**TG 14:1_18:1_18:2**

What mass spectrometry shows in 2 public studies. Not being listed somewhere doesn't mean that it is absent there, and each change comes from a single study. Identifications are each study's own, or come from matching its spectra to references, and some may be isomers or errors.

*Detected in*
* white adipose tissue (Homo sapiens) | 1 study
* eye (Mus musculus) | 1 study
* white adipose tissue (Mus musculus) | 1 study